SEL1L, Fibronectin type-II domain-containing protein in Gallus gallus

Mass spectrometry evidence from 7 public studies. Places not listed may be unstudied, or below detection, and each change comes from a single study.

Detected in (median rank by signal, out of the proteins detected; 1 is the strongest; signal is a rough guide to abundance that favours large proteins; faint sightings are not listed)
bursa of Fabricius (Gallus gallus with Reticuloendotheliosis virus): #1200 of 5600 (1 study)
chondrogenic micromass culture: #1700 of 5900 (1 study)
liver: #1700 of 5300 (1 study)
embryonic fibroblasts: #1200 of 2300 (1 study)
DT40 cells: #1900 of 5100 (2 studies, 1600 to 2200)

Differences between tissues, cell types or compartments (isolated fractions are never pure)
migrasomes (collagen) vs cell body, in Gallus gallus embryo cells: 3.3-fold higher (n=3)
migrasomes (trypsin) vs cell body, in Gallus gallus embryo cells: 2.5-fold higher (n=2)